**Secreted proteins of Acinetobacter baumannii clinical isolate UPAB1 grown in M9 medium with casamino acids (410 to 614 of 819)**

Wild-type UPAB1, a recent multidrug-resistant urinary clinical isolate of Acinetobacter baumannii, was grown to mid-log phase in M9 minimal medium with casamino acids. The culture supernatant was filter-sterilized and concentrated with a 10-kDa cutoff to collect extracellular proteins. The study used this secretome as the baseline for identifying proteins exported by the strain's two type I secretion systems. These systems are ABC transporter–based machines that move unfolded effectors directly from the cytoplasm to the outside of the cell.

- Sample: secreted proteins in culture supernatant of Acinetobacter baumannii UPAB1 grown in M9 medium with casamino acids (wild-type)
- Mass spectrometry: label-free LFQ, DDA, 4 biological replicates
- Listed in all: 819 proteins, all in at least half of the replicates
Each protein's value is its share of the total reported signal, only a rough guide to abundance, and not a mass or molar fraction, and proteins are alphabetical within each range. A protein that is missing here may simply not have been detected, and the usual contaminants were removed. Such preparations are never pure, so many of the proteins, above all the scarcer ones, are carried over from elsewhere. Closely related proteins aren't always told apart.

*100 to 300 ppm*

| gene or accession | description |
| --- | --- |
| A1S_0044 | Nicotinate-nucleotide pyrophosphorylase |
| A1S_0137 | Uncharacterized protein |
| A1S_0141 | Dyp-type peroxidase |
| A1S_0556 |  |
| A1S_0779 | Uncharacterized protein |
| A1S_0996 | SRPBCC domain-containing protein |
| A1S_1183 | Uncharacterized protein |
| A1S_1572 | 30S ribosomal protein S1 |
| A1S_1922 | adenosine kinase |
| A1S_1929 | Putative oxidoreductase |
| A1S_2829 |  |
| A1S_2883 | Transcriptional regulator protein (OmpR family) |
| A1S_2904 | Branched-chain amino acid transferase |
| A1S_2948 |  |
| A1S_3355 | ion channel protein Tsx |
| A1S_3441 | Putative signal peptide |
| A1S_3599 |  |
| A1S_3634 | hypothetical protein D1G37_13320 |
| A1S_3662 | stress-induced protein |
| A1S_3675 |  |
| A1S_3744 | Uncharacterized protein |
| aroE | Shikimate dehydrogenase (NADP(+)) |
| astB | N-succinylarginine dihydrolase |
| bioB | Biotin synthase |
| cmk | Cytidylate kinase |
| coaE | dephospho-CoA kinase |
| dapB | 4-hydroxy-tetrahydrodipicolinate reductase |
| dapD | 2,3,4,5-tetrahydropyridine-2,6-dicarboxylate N-succinyltransferase |
| erpA | Iron-sulfur cluster insertion protein ErpA |
| mqo | Probable malate:quinone oxidoreductase |
| nfuA | Fe/S biogenesis protein NfuA |
| QCR55364.1 | type I glutamate--ammonia ligase |
| QCR56717.1 | hypothetical protein D1G37_09215 |
| QCR57132.1 | hypothetical protein D1G37_11610 |
| QCR58062.1 |  |
| QCR58422.1 | PBP1A family penicillin-binding protein |
| QCR58725.1 | hypothetical protein D1G37_19225 (plasmid) |
| QCR58814.1 | phage major capsid protein (plasmid) |
| rimM | Ribosome maturation factor RimM |
| rplN | Large ribosomal subunit protein uL14 |
| rplU | Large ribosomal subunit protein bL21 |
| rplV | 50S ribosomal protein L22 |
| rpsD | Small ribosomal subunit protein uS4 |
| rpsF | Small ribosomal subunit protein bS6 |
| tig | Trigger factor |
| trpC | Indole-3-glycerol phosphate synthase |

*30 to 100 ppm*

| id | protein name |
| --- | --- |
| A1S | aldehyde dehydrogenase family protein |
| A1S_0034 | Putative oxoacyl-(Acyl carrier protein) reductase |
| A1S_0035 | Putative phosphoglycolate phosphatase 2 (PGP 2) |
| A1S_0091 |  |
| A1S_0135 | Uncharacterized protein |
| A1S_0182 |  |
| A1S_0236 | Response regulator |
| A1S_0268 | Putative DNA binding protein |
| A1S_0271 | Putative general secretion pathway protein |
| A1S_0302 | Uncharacterized protein |
| A1S_0366 | Heat shock protein Hsp33 |
| A1S_0415 | Putative hydrolase haloacid dehalogenase-like family |
| A1S_0452 | energy transducer TonB |
| A1S_0480 | fumarate hydratase |
| A1S_0501 | Uncharacterized protein |
| A1S_0534 | enoyl-ACP reductase |
| A1S_0558 | Aconitate hydratase 1 |
| A1S_0575 | Cysteine synthase |
| A1S_0624 | Putative lipoprotein |
| A1S_0691 |  |
| A1S_0706 |  |
| A1S_0822 | HAD family hydrolase |
| A1S_0836 | Putative signal peptide |
| A1S_0875 | Thioredoxin reductase |
| A1S_0936 | Uncharacterized protein |
| A1S_0937 | FKBP-type peptidyl-prolyl cis-trans isomerase |
| A1S_0977 |  |
| A1S_0994 | Rubredoxin reductase |
| A1S_1008 | Isocitrate lyase |
| A1S_1038 | Uncharacterized protein |
| A1S_1193 |  |
| A1S_1199 | Putative glutathionine S-transferase |
| A1S_1228 | Cold shock protein |
| A1S_1258 | Uncharacterized protein |
| A1S_1470 | Glutathione peroxidase |
| A1S_1509 | Pili assembly chaperone |
| A1S_1544 | Fructose-16-bisphosphate aldolase, class II |
| A1S_1548 |  |
| A1S_1688 | YcgL domain-containing protein A1S_1688 |
| A1S_1766 |  |
| A1S_1912 | Uncharacterized protein |
| A1S_1942 |  |
| A1S_2111 | oxygen-insensitive NAD(P)H nitroreductase |
| A1S_2129 | Uncharacterized protein |
| A1S_2252 |  |
| A1S_2258 | Putative nitroreductase |
| A1S_2274 |  |
| A1S_2282 | Uncharacterized protein |
| A1S_2293 | Ferredoxin--NADP+ reductase |
| A1S_2314 |  |
| A1S_2355 | Anthranilate synthase component II |
| A1S_2491 | Putative signal peptide |
| A1S_2521 | Signal peptidase I |
| A1S_2545 | Bacterioferritin comigratory protein |
| A1S_2546 |  |
| A1S_2592 | Tolerance to group A colicins single-stranded DNA filamentous phage |
| A1S_2616 |  |
| A1S_2683 | Uncharacterized protein |
| A1S_2687 | Carbamoyl-phosphate synthase large subunit |
| A1S_2705 | Uncharacterized protein |
| A1S_2707 | Uncharacterized protein |
| A1S_2716 | Dihydrolipoyllysine-residue succinyltransferase component of 2-oxoglutarate dehydrogenase complex |
| A1S_2720 | Tryptophanyl-tRNA synthetase |
| A1S_2722 |  |
| A1S_2789 |  |
| A1S_2823 | Uncharacterized protein |
| A1S_2828 |  |
| A1S_2835 | GTP-binding elongation factor family protein |
| A1S_2863 | Putative antioxidant protein |
| A1S_2886 | acyl-CoA dehydrogenase |
| A1S_2889 | hypothetical protein D1G37_04190 |
| A1S_3 |  |
| A1S_3051 | Uncharacterized protein |
| A1S_3108 | Coproporphyrinogen III oxidase |
| A1S_3112 | Uncharacterized protein |
| A1S_3126 | Peptidase S8 and S53 subtilisin, kexin, sedolisin |
| A1S_3139 | Putative signal peptide |
| A1S_3175 | Bacterioferritin |
| A1S_3191 | Putative outer membrane protein (ComQ) |
| A1S_3303 | Uncharacterized protein |
| A1S_3316 | peptide chain release factor 2 |
| A1S_3348 |  |
| A1S_3591 |  |
| A1S_3624 | Uncharacterized protein |
| A1S_3715 | Uncharacterized protein |
| A1S_3787 | Uncharacterized protein |
| A1S_3881 | Uncharacterized protein |
| A1S_3886 | Uncharacterized protein |
| ahcY | Adenosylhomocysteinase |
| argJ | Arginine biosynthesis bifunctional protein ArgJ |
| astE | Succinylglutamate desuccinylase |
| atpA | ATP synthase subunit alpha |
| atpF | ATP synthase subunit b |
| carA | Carbamoyl-phosphate synthase small chain |
| clpP | ATP-dependent Clp protease proteolytic subunit |
| ddl | D-alanine--D-alanine ligase |
| fbp | Fructose-1,6-bisphosphatase class 1 |
| ftsZ | Cell division protein FtsZ |
| glnS | Glutamine--tRNA ligase |
| grpE | Protein GrpE |
| hemC |  |
| hemL | Glutamate-1-semialdehyde 2,1-aminomutase |
| hisH | Imidazole glycerol phosphate synthase subunit HisH |
| hscB | Co-chaperone protein HscB homolog |
| ilvC | Ketol-acid reductoisomerase (NADP(+)) |
| ispH | 4-hydroxy-3-methylbut-2-enyl diphosphate reductase |
| leuB | 3-isopropylmalate dehydrogenase |
| map | Methionine aminopeptidase |
| mtgA | Biosynthetic peptidoglycan transglycosylase |
| murA | UDP-N-acetylglucosamine 1-carboxyvinyltransferase |
| nadA |  |
| nagZ |  |
| nusG | Transcription termination/antitermination protein NusG |
| panC | Pantothenate synthetase |
| pdxH | Pyridoxine/pyridoxamine 5'-phosphate oxidase |
| pdxJ | Pyridoxine 5-phosphate synthase |
| pnp | Polyribonucleotide nucleotidyltransferase |
| prfA | Peptide chain release factor 1 |
| purA | Adenylosuccinate synthetase |
| purM | Phosphoribosylformylglycinamidine cyclo-ligase |
| pyrF | Orotidine 5'-phosphate decarboxylase |
| QCR55341.1 | 30S ribosomal protein S2 |
| QCR55692.1 | phosphoethanolamine--lipid A transferase |
| QCR56232.1 | DUF1311 domain-containing protein |
| QCR56407.1 | UDP-N-acetylglucosamine 4,6-dehydratase |
| QCR56614.1 | fatty acid oxidation complex subunit alpha FadB |
| QCR56864.1 | Protein tyrosine phosphatase/ ArsR family |
| QCR57490.1 | hypothetical protein D1G37_13620 |
| QCR57618.1 | alpha/beta hydrolase |
| QCR57776.1 | hypothetical protein D1G37_15180 |
| QCR58058.1 | S-(hydroxymethyl)glutathione dehydrogenase/class III alcohol dehydrogenase |
| QCR58127.1 | cupin domain-containing protein |
| QCR58131.1 | acetoacetate decarboxylase |
| QCR58166.1 | aromatic ring-hydroxylating dioxygenase subunit alpha |
| QCR58291.1 | hypothetical protein D1G37_18000 |
| QCR58355.1 | hypothetical protein D1G37_18355 |
| QCR58382.1 | bifunctional aconitate hydratase 2/2-methylisocitrate dehydratase |
| QCR58384.1 | bifunctional phosphoribosylaminoimidazolecarboxamide formyltransferase/IMP cyclohydrolase PurH |
| QCR58681.1 | S-(hydroxymethyl)glutathione dehydrogenase/class III alcohol dehydrogenase (plasmid) |
| QCR58714.1 | ribonucleoside-diphosphate reductase subunit alpha (plasmid) |
| QCR58815.1 | hypothetical protein D1G37_19750 (plasmid) |
| ribH | 6,7-dimethyl-8-ribityllumazine synthase |
| rimP | Ribosome maturation factor RimP |
| rplK | Large ribosomal subunit protein uL11 |
| rplX | Large ribosomal subunit protein uL24 |
| rpmA | Large ribosomal subunit protein bL27 |
| rpmD | Large ribosomal subunit protein uL30 |
| rpmH | Large ribosomal subunit protein bL34 |
| rpoA | DNA-directed RNA polymerase subunit alpha |
| rpsC | Small ribosomal subunit protein uS3 |
| rpsQ | Small ribosomal subunit protein uS17 |
| serC | Phosphoserine aminotransferase |
| thiE |  |
| tpiA | Triosephosphate isomerase |
| trpA | Tryptophan synthase alpha chain |
| tsaC | Threonylcarbamoyl-AMP synthase |
| tyrS | Tyrosine--tRNA ligase |
| yacG | DNA gyrase inhibitor YacG |
| ychF | Ribosome-binding ATPase YchF |